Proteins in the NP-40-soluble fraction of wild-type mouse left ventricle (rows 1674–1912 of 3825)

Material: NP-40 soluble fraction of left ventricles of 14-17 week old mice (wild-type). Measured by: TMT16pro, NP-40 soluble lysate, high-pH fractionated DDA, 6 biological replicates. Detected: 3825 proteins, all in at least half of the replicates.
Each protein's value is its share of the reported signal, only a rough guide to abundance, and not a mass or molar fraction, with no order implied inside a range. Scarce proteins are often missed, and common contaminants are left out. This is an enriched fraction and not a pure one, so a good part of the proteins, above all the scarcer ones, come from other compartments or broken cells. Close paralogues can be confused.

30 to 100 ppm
Gene	Description
0610012G03Rik	RIKEN cDNA 0610012G03 gene
Aars2	Alanine--tRNA ligase, mitochondrial
Abcd1	ATP-binding cassette sub-family D member 1
Abraxas2	BRISC complex subunit Abraxas 2
Acot8	Acyl-coenzyme A thioesterase 8
Add1	Alpha-adducin
Add3	Gamma-adducin
Adhfe1	Hydroxyacid-oxoacid transhydrogenase, mitochondrial
Agrn	Agrin
Ahsg	Alpha-2-HS-glycoprotein
Aimp2	Aminoacyl tRNA synthase complex-interacting multifunctional protein 2
Ak4	Adenylate kinase 4, mitochondrial
Aldh18a1	Delta-1-pyrroline-5-carboxylate synthase
Alyref	THO complex subunit 4
Apobec2	C->U-editing enzyme APOBEC-2
Aqp1	Aquaporin-1
Arhgap10	Rho GTPase-activating protein 10
Arhgef1	Rho guanine nucleotide exchange factor 1
Arhgef2	Rho guanine nucleotide exchange factor 2
Arih1	E3 ubiquitin-protein ligase ARIH1
Arpc1b	Actin-related protein 2/3 complex subunit 1B
Asrgl1	Isoaspartyl peptidase/L-asparaginase
Atp5if1	ATPase inhibitor, mitochondrial
Atp5me	ATP synthase F(0) complex subunit e, mitochondrial
Atp6v1c1	V-type proton ATPase subunit C 1
Bag2	BAG family molecular chaperone regulator 2
Bag3	BAG family molecular chaperone regulator 3
Bgn	Biglycan
Bin2	Bridging integrator 2
Birc6	Dual E2 ubiquitin-conjugating enzyme/E3 ubiquitin-protein ligase BIRC6
Brd3	Bromodomain-containing protein 3
Bri3bp	BRI3-binding protein
Btf3l4	Transcription factor BTF3 homolog 4
C1ra	Complement C1r-A subcomponent
Cacnb2	Voltage-dependent L-type calcium channel subunit beta-2
Cc2d1b	Coiled-coil and C2 domain-containing protein 1B
Cd151	CD151 antigen
Cd300lg	CMRF35-like molecule 9
Cdc37	Hsp90 co-chaperone Cdc37
Chchd3	MICOS complex subunit Mic19
Chmp1b1	Charged multivesicular body protein 1B1
Cirbp	Cold-inducible RNA-binding protein
Cisd2	CDGSH iron-sulfur domain-containing protein 2
Ckb	Creatine kinase B-type
Clasp2	CLIP-associating protein 2
Cnp	2',3'-cyclic-nucleotide 3'-phosphodiesterase
Cog4	Conserved oligomeric Golgi complex subunit 4
Col4a2	Collagen alpha-2(IV) chain
Cops6	COP9 signalosome complex subunit 6
Coq4	Ubiquinone biosynthesis protein COQ4 homolog, mitochondrial
Coro7	Coronin-7
Cox5a	Cytochrome c oxidase subunit 5A, mitochondrial
Cox7c	Cytochrome c oxidase subunit 7C, mitochondrial
Ctnnb1	Catenin beta-1
Dcaf11	DDB1- and CUL4-associated factor 11
Ddi2	Protein DDI1 homolog 2
Ddrgk1	DDRGK domain-containing protein 1
Dhrs7c	Dehydrogenase/reductase SDR family member 7C
Dhx15	ATP-dependent RNA helicase DHX15
Dmpk	Myotonin-protein kinase
Dnajc21	DnaJ homolog subfamily C member 21
Dpep1	Dipeptidase 1
Dstn	Destrin
Echdc1	Ethylmalonyl-CoA decarboxylase
Eftud2	116 kDa U5 small nuclear ribonucleoprotein component
Eif2b4	Translation initiation factor eIF2B subunit delta
Elac2	Zinc phosphodiesterase ELAC protein 2
Elob	Elongin-B
Emc2	ER membrane protein complex subunit 2
Erp44	Endoplasmic reticulum resident protein 44
Esyt2	Extended synaptotagmin-2
Exoc8	Exocyst complex component 8
Fam120c	Constitutive coactivator of PPAR-gamma-like protein 2
Fblim1	Filamin-binding LIM protein 1
Fer	Tyrosine-protein kinase Fer
Fkbp9	Peptidyl-prolyl cis-trans isomerase FKBP9
Flii	Protein flightless-1 homolog
Fmnl3	Formin-like protein 3
Fus	RNA-binding protein FUS
Galk1	Galactokinase
Gapvd1	GTPase-activating protein and VPS9 domain-containing protein 1
Gnb1	Guanine nucleotide-binding protein G(I)/G(S)/G(T) subunit beta-1
Gsk3b	Glycogen synthase kinase-3 beta
Gstm6	Glutathione S-transferase Mu 6
Gucy1b1	Guanylate cyclase soluble subunit beta-1
H2-Q10	H-2 class I histocompatibility antigen, Q10 alpha chain
Hacd2	Very-long-chain (3R)-3-hydroxyacyl-CoA dehydratase 2
Hacl1	2-hydroxyacyl-CoA lyase 1
Hdac6	Protein deacetylase HDAC6
Herc4	Probable E3 ubiquitin-protein ligase HERC4
Hgs	Hepatocyte growth factor-regulated tyrosine kinase substrate
Hint3	Adenosine 5'-monophosphoramidase HINT3
Hnrnpr	Heterogeneous nuclear ribonucleoprotein R
Hras	GTPase HRas
Hsd17b11	Estradiol 17-beta-dehydrogenase 11
Hspa2	Heat shock-related 70 kDa protein 2
Hspb7	Heat shock protein beta-7
Htatsf1	17S U2 SnRNP complex component HTATSF1
Ighv1-81	Immunoglobulin heavy variable 1-81
Impdh2	Inosine-5'-monophosphate dehydrogenase 2
Itgb3	Integrin beta-3
Itsn2	Intersectin-2
Kank3	KN motif and ankyrin repeat domain-containing protein 3
Kif13b	Kinesin family member 13B
Kif2a	Kinesin-like protein KIF2A
Kras	GTPase KRas
L3hypdh	Trans-L-3-hydroxyproline dehydratase
Lamp2	Lysosome-associated membrane glycoprotein 2
Lcmt1	Leucine carboxyl methyltransferase 1
Lemd2	LEM domain-containing protein 2
Lias	Lipoyl synthase, mitochondrial
Llgl2	LLGL scribble cell polarity complex component 2
Lpin1	Phosphatidate phosphatase LPIN1
Lpp	Lipoma-preferred partner homolog
Lrrc59	Leucine-rich repeat-containing protein 59
Ltbp4	Latent-transforming growth factor beta-binding protein 4
Lyn	Tyrosine-protein kinase Lyn
Mad1l1	Mitotic spindle assembly checkpoint protein MAD1
Maip1	m-AAA protease-interacting protein 1, mitochondrial
Map4k4	Mitogen-activated protein kinase kinase kinase kinase 4
Masp1	Mannan-binding lectin serine protease 1
Mcat	Malonyl-CoA-acyl carrier protein transacylase, mitochondrial
Mcl1	Induced myeloid leukemia cell differentiation protein Mcl-1 homolog
Mecp2	Methyl-CpG-binding protein 2
Mgst3	Glutathione S-transferase 3, mitochondrial
Mia2	Melanoma inhibitory activity protein 2
Mkrn2	E3 ubiquitin-protein ligase makorin-2
Mpp7	MAGUK p55 subfamily member 7
Mrpl13	Large ribosomal subunit protein uL13m
Mrpl18	Large ribosomal subunit protein uL18m
Mrpl21	Large ribosomal subunit protein bL21m
Mrps22	Small ribosomal subunit protein mS22
Mrps33	Small ribosomal subunit protein mS33
Mtif2	Translation initiation factor IF-2, mitochondrial
Mtrex	Exosome RNA helicase MTR4
Mtrfr	Mitochondrial translation release factor in rescue
Myd88	Myeloid differentiation primary response protein MyD88
Myh2	Myosin-2
Myh7b	Myosin-7B
Myh8	Myosin-8
Nap1l1	Nucleosome assembly protein 1-like 1
Nbas	Neuroblastoma-amplified sequence
Nckap1	Nck-associated protein 1
Ncoa5	Nuclear receptor coactivator 5
Ndufaf3	NADH dehydrogenase [ubiquinone] 1 alpha subcomplex assembly factor 3
Nek7	Serine/threonine-protein kinase Nek7
Nif3l1	NIF3-like protein 1
Nipbl	Nipped-B-like protein
Nnt	NAD(P) transhydrogenase, mitochondrial
Nudcd3	NudC domain-containing protein 3
Nudt3	Diphosphoinositol polyphosphate phosphohydrolase 1
Ogn	Mimecan
Orm1	Alpha-1-acid glycoprotein 1
Osbpl3	Oxysterol-binding protein-related protein 3
Osbpl8	Oxysterol-binding protein-related protein 8
Otud4	OTU domain-containing protein 4
Otulin	Ubiquitin thioesterase otulin
Pacs1	Phosphofurin acidic cluster sorting protein 1
Pde1c	Dual specificity calcium/calmodulin-dependent 3',5'-cyclic nucleotide phosphodiesterase 1C
Pfn2	Profilin-2
Pitpna	Phosphatidylinositol transfer protein alpha isoform
Plxdc2	Plexin domain-containing protein 2
Pofut2	GDP-fucose protein O-fucosyltransferase 2
Polr2b	DNA-directed RNA polymerase II subunit RPB2
Popdc1	Popeye domain-containing protein 1
Ppox	Protoporphyrinogen oxidase
Ppp1r13l	RelA-associated inhibitor
Ppp2r3a	3222402P14Rik protein
Ppp2r5e	Serine/threonine-protein phosphatase 2A 56 kDa regulatory subunit epsilon isoform
Ppp6r3	Serine/threonine-protein phosphatase 6 regulatory subunit 3
Prkaa1	5'-AMP-activated protein kinase catalytic subunit alpha-1
Prkcd	Protein kinase C delta type
Prmt5	Protein arginine N-methyltransferase 5
Prpf3	U4/U6 small nuclear ribonucleoprotein Prp3
Pspc1	Paraspeckle component 1
Ptcd1	Pentatricopeptide repeat-containing protein 1, mitochondrial
Pym1	Partner of Y14 and mago
Rab11fip5	Rab11 family-interacting protein 5
Rab3gap2	Rab3 GTPase-activating protein non-catalytic subunit
Rab5c	Ras-related protein Rab-5C
Raf1	RAF proto-oncogene serine/threonine-protein kinase
Raly	RNA-binding protein Raly
Rap1a	Ras-related protein Rap-1A
Rnf14	E3 ubiquitin-protein ligase RNF14
Rpn2	Dolichyl-diphosphooligosaccharide--protein glycosyltransferase subunit 2
Rps26	Small ribosomal subunit protein eS26
Rpsa	Small ribosomal subunit protein uS2
Sart3	Spliceosome associated factor 3, U4/U6 recycling protein
Scrn2	Secernin-2
Septin4	Septin-4
Serpinb1a	Leukocyte elastase inhibitor A
Serpind1	Heparin cofactor 2
Serpinf1	Pigment epithelium-derived factor
Sh3glb1	Endophilin-B1
Sin3a	Paired amphipathic helix protein Sin3a
Skic3	Superkiller complex protein 3
Slc12a4	Solute carrier family 12 member 4
Slc25a42	Mitochondrial coenzyme A transporter SLC25A42
Slc44a2	Choline transporter-like protein 2
Smu1	WD40 repeat-containing protein SMU1
Snx27	Sorting nexin-27
Srpk1	SRSF protein kinase 1
Srpra	Signal recognition particle receptor subunit alpha
Stat6	Signal transducer and transcription activator 6
Strap	Serine-threonine kinase receptor-associated protein
Stt3a	Dolichyl-diphosphooligosaccharide--protein glycosyltransferase subunit STT3A
Stt3b	Dolichyl-diphosphooligosaccharide--protein glycosyltransferase subunit STT3B
Tbc1d15	TBC1 domain family member 15
Tbc1d9b	TBC1 domain family member 9B
TCAIM	T-cell activation inhibitor, mitochondrial
Tecpr1	Tectonin beta-propeller repeat-containing protein 1
Tha1	L-threonine aldolase
Thnsl1	Threonine synthase-like 1
Tigar	Fructose-2,6-bisphosphatase TIGAR
Timmdc1	Complex I assembly factor TIMMDC1, mitochondrial
Tjp2	Tight junction protein 2
Tmed9	Transmembrane emp24 domain-containing protein 9
Tmem143	Transmembrane protein 143
Tmem63b	Mechanosensitive cation channel TMEM63B
Tnfaip8	Tumor necrosis factor alpha-induced protein 8
Trappc8	Trafficking protein particle complex 8
Trim28	Transcription intermediary factor 1-beta
Trim47	E3 ubiquitin-protein ligase TRIM47
Trmt10c	tRNA methyltransferase 10 homolog C
Ttll12	Tubulin--tyrosine ligase-like protein 12
Ttr	Transthyretin
Tubb5	Tubulin beta-5 chain
Uba2	SUMO-activating enzyme subunit 2
Uba7	Ubiquitin-like modifier-activating enzyme 7
Ube2l3	Ubiquitin-conjugating enzyme E2 L3
Ublcp1	Ubiquitin-like domain-containing CTD phosphatase 1
Usp28	Ubiquitin carboxyl-terminal hydrolase 28
Usp39	Ubiquitin carboxyl-terminal hydrolase 39
Vamp3	Vesicle-associated membrane protein 3
Vat1	Synaptic vesicle membrane protein VAT-1 homolog
Vps11	Vacuolar protein sorting-associated protein 11 homolog
Wdr82	WD repeat-containing protein 82
Xpo4	Exportin-4
Zzef1	Zinc finger ZZ-type and EF-hand domain-containing protein 1